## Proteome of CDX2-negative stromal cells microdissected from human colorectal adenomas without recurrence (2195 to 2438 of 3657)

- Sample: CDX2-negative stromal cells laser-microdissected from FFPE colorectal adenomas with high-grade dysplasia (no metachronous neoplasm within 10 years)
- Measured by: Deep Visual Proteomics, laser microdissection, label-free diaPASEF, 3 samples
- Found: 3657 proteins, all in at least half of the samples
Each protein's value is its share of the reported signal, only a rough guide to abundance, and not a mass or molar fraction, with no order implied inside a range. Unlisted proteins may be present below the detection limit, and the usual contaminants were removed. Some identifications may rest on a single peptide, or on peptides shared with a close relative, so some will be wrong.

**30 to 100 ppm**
Ig-like domain-containing protein (A0A0G2JRQ6); AP2-associated protein kinase 1 (AAK1) [Q2M2I8]; Alanine--tRNA ligase, mitochondrial (AARS2) [Q5JTZ9]; ATP-binding cassette sub-family F member 3 (ABCF3) [Q9NUQ8]; Abl interactor 1 (ABI1) [Q8IZP0]; BRISC complex subunit Abraxas 2 (ABRAXAS2) [Q15018]; Arf-GAP with coiled-coil, ANK repeat and PH domain-containing protein 1 (ACAP1) [Q15027]; Golgi resident protein GCP60 (ACBD3) [Q9H3P7]; Long-chain-fatty-acid--CoA ligase 4 (ACSL4) [O60488]; ADP-ribosylhydrolase ARH3 (ADPRS) [Q9NX46].
Afadin (AFDN) [P55196]; Acylglycerol kinase, mitochondrial (AGK) [Q53H12]; Glycogen debranching enzyme (AGL) [P35573]; Allograft inflammatory factor 1 (AIF1) [P55008]; Adenylate kinase isoenzyme 1 (AK1) [P00568]; Delta-aminolevulinic acid dehydratase (ALAD) [P13716]; Mitochondrial 10-formyltetrahydrofolate dehydrogenase (ALDH1L2) [Q3SY69]; Succinate-semialdehyde dehydrogenase, mitochondrial (ALDH5A1) [P51649]; N-acetylglucosamine-6-phosphate deacetylase (AMDHD2) [Q9Y303]; AP-3 complex subunit sigma-1 (AP3S1) [Q92572].
Apolipoprotein L1 (APOL1) [O14791]; DCC-interacting protein 13-alpha (APPL1) [Q9UKG1]; Brefeldin A-inhibited guanine nucleotide-exchange protein 2 (ARFGEF2) [Q9Y6D5]; ADP ribosylation factor interacting protein 2 (ARFIP2) [A0A087X1E4]; Rho GTPase-activating protein 18 (ARHGAP18) [Q8N392]; Rho GTPase-activating protein 9 (ARHGAP9) [Q9BRR9]; Beta-arrestin-1 (ARRB1) [P49407]; Plasma membrane calcium-transporting ATPase 1 (ATP2B1) [P20020]; V-type proton ATPase 116 kDa subunit a 1 (ATP6V0A1) [Q93050]; Branched-chain-amino-acid aminotransferase (BCAT2) [M0QZ10].
Biogenesis of lysosome-related organelles complex 1 subunit 3 (BLOC1S3) [Q6QNY0]; eIF5-mimic protein 1 (BZW2) [Q9Y6E2]; Coiled-coil domain-containing protein 93 (CCDC93) [Q567U6]; Copper chaperone for superoxide dismutase (CCS) [O14618]; CD2 antigen cytoplasmic tail-binding protein 2 (CD2BP2) [O95400]; Ubiquitin-conjugating enzyme E2 R1 (CDC34) [P49427]; Parafibromin (CDC73) [Q6P1J9]; CDK5 regulatory subunit-associated protein 3 (CDK5RAP3) [Q96JB5]; Cilia- and flagella-associated protein 20 (CFAP20) [Q9Y6A4]; Charged multivesicular body protein 4a (CHMP4A) [Q9BY43].
Charged multivesicular body protein 4c (CHMP4C) [Q96CF2]; Calcineurin B homologous protein 1 (CHP1) [Q99653]; Chondroitin sulfate synthase 2 (CHPF) [Q8IZ52]; Calmin (CLMN) [Q96JQ2]; Clustered mitochondria protein homolog (CLUH) [O75153]; COMM domain-containing protein 5 (COMMD5) [Q9GZQ3]; COP9 signalosome complex subunit 4 (COPS4) [Q9BT78]; Oxygen-dependent coproporphyrinogen-III oxidase, mitochondrial (CPOX) [P36551]; Cytokine receptor-like factor 3 (CRLF3) [Q8IUI8]; Cartilage-associated protein (CRTAP) [O75718].
Beta/gamma crystallin domain-containing protein 1 (CRYBG1) [Q9Y4K1]; non-specific serine/threonine protein kinase (CSNK1A1) [D6REM4]; Casein kinase II subunit alpha (CSNK2A1) [P68400]; Cleavage stimulation factor subunit 3 (CSTF3) [Q12996]; Cullin-1 (CUL1) [Q13616]; Cullin-4A (CUL4A) [Q13619]; NADH-cytochrome b5 reductase 1 (CYB5R1) [Q9UHQ9]; Plasma membrane ascorbate-dependent reductase CYBRD1 (CYBRD1) [Q53TN4]; Cytoplasmic FMR1-interacting protein (CYFIP2) [E7EVJ5]; Aspartate--tRNA ligase, mitochondrial (DARS2) [Q6PI48].
Dynactin subunit 3 (DCTN3) [O75935]; ATP-dependent RNA helicase DDX50 (DDX50) [Q9BQ39]; DNA fragmentation factor subunit alpha (DFFA) [O00273]; Diacylglycerol kinase alpha (DGKA) [P23743]; H/ACA ribonucleoprotein complex subunit DKC1 (DKC1) [O60832]; Dedicator of cytokinesis 11 (DOCK11) [A6NIW2]; Docking protein 2 (DOK2) [O60496]; Docking protein 3 (DOK3) [D6RAM3]; Developmentally-regulated GTP-binding protein 2 (DRG2) [P55039]; tRNA-dihydrouridine(20a/20b) synthase [NAD(P)+]-like (DUS4L) [O95620].
Dysferlin (DYSF) [O75923]; Enhancer of mRNA-decapping protein 4 (EDC4) [Q6P2E9]; Translation initiation factor eIF2B subunit gamma (EIF2B3) [Q9NR50]; ER membrane protein complex subunit 2 (EMC2) [Q15006]; Endonuclease G, mitochondrial (ENDOG) [Q14249]; Erythrocyte membrane protein band 4.1 like 1 (EPB41L1) [A0A1B0GTW6]; Epidermal growth factor receptor kinase substrate 8-like protein 2 (EPS8L2) [Q9H6S3]; ELKS/Rab6-interacting/CAST family member 1 (ERC1) [Q8IUD2]; Exocyst complex component 4 (EXOC4) [Q96A65]; FERM, ARHGEF and pleckstrin domain-containing protein 1 (FARP1) [Q9Y4F1].
Ferrochelatase, mitochondrial (FECH) [P22830]; FHF complex subunit HOOK interacting protein 2A (FHIP2A) [Q5W0V3]; Fibronectin type-III domain-containing protein 3A (FNDC3A) [Q9Y2H6]; Forkhead box protein K1 (FOXK1) [P85037]; FYN-binding protein 1 (FYB1) [O15117]; Galactocerebrosidase (GALC) [P54803]; N-acetylgalactosamine kinase (GALK2) [Q01415]; Transcriptional repressor p66-alpha (GATAD2A) [Q86YP4]; Lysosomal acid glucosylceramidase (GBA1) [P04062]; Golgi-specific brefeldin A-resistance guanine nucleotide exchange factor 1 (GBF1) [Q92538].
Gamma-glutamylcyclotransferase (GGCT) [O75223]; GTPase IMAP family member 1 (GIMAP1) [Q8WWP7]; Glutaminase kidney isoform, mitochondrial (GLS) [O94925]; Guanine nucleotide-binding protein G(i) subunit alpha-1 (GNAI1) [P63096]; Guanine nucleotide-binding protein-like 3 (GNL3) [Q9BVP2]; Glucosamine-6-phosphate deaminase 2 (GNPDA2) [Q8TDQ7]; Glutathione S-transferase Mu 5 (GSTM5) [P46439]; 3-hydroxyanthranilate 3,4-dioxygenase (HAAO) [P46952]; HEAT repeat-containing protein 1 (HEATR1) [Q9H583]; Hepatocyte growth factor-regulated tyrosine kinase substrate (HGS) [O14964].
Adenosine 5'-monophosphoramidase HINT1 (HINT1) [P49773]; Heat shock 70 kDa protein 14 (HSPA14) [Q0VDF9]; Protein HTATIP2 (HTATIP2) [Q9BUP3]; Iron-sulfur cluster assembly factor IBA57, mitochondrial (IBA57) [Q5T440]; Immunoglobulin heavy variable 3-49 (IGHV3-49) [A0A0A0MS15]; Immunoglobulin kappa variable 1-6 (IGKV1-6) [A0A0C4DH72]; Immunoglobulin kappa variable 1-8 (IGKV1-8) [A0A0C4DH67]; Immunoglobulin lambda variable 9-49 (IGLV9-49) [A0A0B4J1Y8]; Inositol monophosphatase 2 (IMPA2) [O14732]; Importin-5 (IPO5) [O00410].
Kinesin light chain 1 (KLC1) [Q07866]; L-2-hydroxyglutarate dehydrogenase, mitochondrial (L2HGDH) [Q9H9P8]; Laminin subunit beta-3 (LAMB3) [Q13751]; La-related protein 7 (LARP7) [Q4G0J3]; Protein lin-7 homolog C (LIN7C) [Q9NUP9]; LIM and cysteine-rich domains protein 1 (LMCD1) [Q9NZU5]; Leiomodin-1 (LMOD1) [P29536]; Leucyl-cystinyl aminopeptidase (LNPEP) [Q9UIQ6]; Tyrosine-protein kinase Lyn (LYN) [P07948]; MAP/microtubule affinity-regulating kinase 3 (MARK3) [P27448].
Methylcrotonoyl-CoA carboxylase beta chain, mitochondrial (MCCC2) [Q9HCC0]; Methylmalonyl-CoA epimerase, mitochondrial (MCEE) [Q96PE7]; DNA replication licensing factor MCM4 (MCM4) [P33991]; DNA replication licensing factor MCM6 (MCM6) [Q14566]; NADP-dependent malic enzyme (ME1) [P48163]; Myocyte-specific enhancer factor 2D (MEF2D) [Q14814]; Protein MEMO1 (MEMO1) [Q9Y316]; Mitofusin-2 (MFN2) [O95140]; Migration and invasion enhancer 1 (MIEN1) [Q9BRT3]; DNA-3-methyladenine glycosylase (MPG) [P29372].
Large ribosomal subunit protein bL21m (MRPL21) [Q7Z2W9]; Mitochondrial ribosomal protein S22 (MRPS22) [H7C5H3]; Mitochondrial carrier homolog 1 (MTCH1) [Q9NZJ7]; Monofunctional C1-tetrahydrofolate synthase, mitochondrial (MTHFD1L) [Q6UB35]; Unconventional myosin-If (MYO1F) [O00160]; Glutamine-dependent NAD(+) synthetase (NADSYN1) [Q6IA69]; Alpha-N-acetylglucosaminidase (NAGLU) [P54802]; Gamma-soluble NSF attachment protein (NAPG) [Q99747]; Nuclear cap-binding protein subunit 2 (NCBP2) [P52298]; NADH dehydrogenase [ubiquinone] iron-sulfur protein 7, mitochondrial (NDUFS7) [F5GXJ1].
Nectin-2 (NECTIN2) [Q92692]; Serine/threonine-protein kinase Nek9 (NEK9) [Q8TD19]; Cysteine desulfurase (NFS1) [Q9Y697]; Nucleolar and coiled-body phosphoprotein 1 (NOLC1) [Q14978]; Cytosolic purine 5'-nucleotidase (NT5C2) [P49902]; Acyl-coenzyme A diphosphatase NUDT19 (NUDT19) [A8MXV4]; Nuclear pore complex protein Nup133 (NUP133) [Q8WUM0]; Nuclear pore complex protein Nup155 (NUP155) [O75694]; Nucleoporin p54 (NUP54) [Q7Z3B4]; Nuclear pore glycoprotein p62 (NUP62) [P37198].
Nucleoporin 88 (NUP88) [J3KMX1]; Nuclear transport factor 2 (NUTF2) [P61970]; Prolyl 4-hydroxylase subunit alpha-1 (P4HA1) [P13674]; Alpha-parvin (PARVA) [Q9NVD7]; PEST proteolytic signal-containing nuclear protein (PCNP) [Q8WW12]; 3',5'-cyclic-AMP phosphodiesterase 4D (PDE4D) [Q08499]; PDZ and LIM domain protein 2 (PDLIM2) [Q96JY6]; Pyruvate dehydrogenase phosphatase regulatory subunit, mitochondrial (PDPR) [Q8NCN5]; Glucose 1,6-bisphosphate synthase (PGM2L1) [Q6PCE3]; Presequence protease, mitochondrial (PITRM1) [Q5JRX3].
Phospholipase B-like 1 (PLBD1) [Q6P4A8]; Procollagen-lysine,2-oxoglutarate 5-dioxygenase 1 (PLOD1) [Q02809]; Procollagen-lysine,2-oxoglutarate 5-dioxygenase 2 (PLOD2) [E7ETU9]; Pyridoxal phosphate homeostasis protein (PLPBP) [O94903]; DNA-directed RNA polymerase II subunit RPB2 (POLR2B) [P30876]; Serine/threonine-protein phosphatase 2A 56 kDa regulatory subunit delta isoform (PPP2R5D) [Q14738]; Serine/threonine-protein phosphatase 2B catalytic subunit beta isoform (PPP3CB) [P16298]; Serine/threonine-protein phosphatase 4 catalytic subunit (PPP4C) [P60510]; cGMP-dependent protein kinase 1 (PRKG1) [Q13976]; Protein arginine N-methyltransferase 8 (PRMT8) [Q9NR22].
U4/U6 small nuclear ribonucleoprotein Prp3 (PRPF3) [O43395]; Ribose-phosphate pyrophosphokinase 2 (PRPS2) [P11908]; Phosphoribosyl pyrophosphate synthase-associated protein 2 (PRPSAP2) [O60256]; Polypyrimidine tract-binding protein 2 (PTBP2) [Q9UKA9]; Tyrosine-protein phosphatase non-receptor type 2 (PTPN2) [P17706]; Protein tyrosine phosphatase receptor type C-associated protein (PTPRCAP) [Q14761]; Putative peptidyl-tRNA hydrolase PTRHD1 (PTRHD1) [Q6GMV3]; Glycogen phosphorylase, liver form (PYGL) [P06737]; Queuosine 5'-phosphate N-glycosylase/hydrolase (QNG1) [Q5T6V5]; Ras-related protein Rab-44 (RAB44) [Q7Z6P3].
E3 SUMO-protein ligase RanBP2 (RANBP2) [P49792]; Rap1 GTPase-GDP dissociation stimulator 1 (RAP1GDS1) [P52306]; Resistin (RETN) [Q9HD89]; Oligoribonuclease, mitochondrial (REXO2) [Q9Y3B8]; RNA-binding protein RO60 (RO60) [P10155]; Rho-associated protein kinase 2 (ROCK2) [O75116]; Large ribosomal subunit protein eL30 (RPL30) [P62888]; Small ribosomal subunit protein uS12 (RPS23) [P62266]; U3 small nucleolar RNA-interacting protein 2 (RRP9) [O43818]; Ribosomal L1 domain-containing protein 1 (RSL1D1) [O76021].
Saccharopine dehydrogenase-like oxidoreductase (SCCPDH) [Q8NBX0]; SCY1-like protein 2 (SCYL2) [Q6P3W7]; Stromal cell-derived factor 2-like protein 1 (SDF2L1) [Q9HCN8]; Protein transport protein Sec24D (SEC24D) [O94855]; Splicing factor 3B subunit 4 (SF3B4) [Q15427]; N-sulphoglucosamine sulphohydrolase (SGSH) [P51688]; SH3 domain-containing kinase-binding protein 1 (SH3KBP1) [Q96B97]; Superkiller complex protein 2 (SKIC2) [Q15477]; S-phase kinase-associated protein 1 (SKP1) [P63208]; Solute carrier family 25 member 10 (SLC25A10) [F6RGN5].
Electrogenic aspartate/glutamate antiporter SLC25A13, mitochondrial (SLC25A13) [Q9UJS0]; Long-chain fatty acid transport protein 4 (SLC27A4) [Q6P1M0]; Stromal membrane-associated protein 1 (SMAP1) [Q8IYB5]; Structural maintenance of chromosomes protein 3 (SMC3) [Q9UQE7]; Sorbin and SH3 domain-containing protein 1 (SORBS1) [Q9BX66]; Serine palmitoyltransferase 1 (SPTLC1) [O15269]; Serine/arginine-rich splicing factor 10 (SRSF10) [O75494]; Serine/arginine-rich splicing factor 11 (SRSF11) [Q05519]; Suppressor of tumorigenicity 14 protein (ST14) [Q9Y5Y6]; Signal transducer and activator of transcription 3 (STAT3) [P40763].
Syntaxin-12 (STX12) [Q86Y82]; Syntaxin-binding protein 5 (STXBP5) [Q5T5C0]; Small ubiquitin-related modifier 2 (SUMO2) [P61956]; FACT complex subunit SPT16 (SUPT16H) [Q9Y5B9]; Transcription elongation factor SPT5 (SUPT5H) [O00267]; Nesprin-2 (SYNE2) [Q8WXH0]; Synaptopodin (SYNPO) [Q8N3V7]; Serine/threonine-protein kinase TAO3 (TAOK3) [Q9H2K8]; Transducin beta like 2 (TBL2) [E9PF19]; Tight junction protein 1 (TJP1) [Q07157].
Thiol S-methyltransferase TMT1B (TMT1B) [Q6UX53]; Tensin-3 (TNS3) [Q68CZ2]; Mitochondrial import receptor subunit TOM20 homolog (TOMM20) [Q15388]; Torsin-1A (TOR1A) [O14656]; TP53-binding protein 1 (TP53BP1) [Q12888]; E3 ubiquitin-protein ligase TRIM23 (TRIM23) [P36406]; Thyroid receptor-interacting protein 6 (TRIP6) [Q15654]; Tetratricopeptide repeat protein 1 (TTC1) [Q99614]; Ubiquitin-like modifier-activating enzyme 6 (UBA6) [A0AVT1]; Ubiquitin-fold modifier 1 (UFM1) [P61960].
Uridine 5'-monophosphate synthase (UMPS) [P11172]; Ubiquitin carboxyl-terminal hydrolase 10 (USP10) [Q14694]; Vesicle-associated membrane protein 2 (VAMP2) [P63027]; VPS11 [A0A087WXL6]; WW domain-binding protein 11 (WBP11) [Q9Y2W2]; WD repeat-containing protein 36 (WDR36) [Q8NI36]; WD repeat-containing protein 44 (WDR44) [Q5JSH3]; Wolframin (WFS1) [O76024]; Xaa-Pro aminopeptidase 1 (XPNPEP1) [Q9NQW7]; Exportin-5 (XPO5) [Q9HAV4].
Exportin-T (XPOT) [O43592]; 5'-3' exoribonuclease 1 (XRN1) [Q8IZH2]; DBIRD complex subunit ZNF326 (ZNF326) [Q5BKZ1]; E3 ubiquitin-protein ligase ZNRF2 (ZNRF2) [Q8NHG8].